**NDUFA10 (NADH dehydrogenase [ubiquinone] 1 alpha subcomplex subunit 10, mitochondrial) in Canis lupus**

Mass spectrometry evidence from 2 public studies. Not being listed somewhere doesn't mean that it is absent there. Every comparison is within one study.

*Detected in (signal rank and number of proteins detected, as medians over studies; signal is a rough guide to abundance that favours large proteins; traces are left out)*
endothelial colony-forming cells: no. 520 of 7200 (1 study)

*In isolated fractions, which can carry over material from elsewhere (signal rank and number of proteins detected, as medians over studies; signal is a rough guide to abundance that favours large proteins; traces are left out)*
distal colon, mucus: no. 630 of 3600 (1 study)
cecum, mucus: no. 570 of 2700 (1 study)
proximal colon, mucus: no. 640 of 3200 (1 study)
duodenum, mucus: no. 660 of 3300 (1 study)
jejunum, mucus: no. 880 of 3500 (1 study)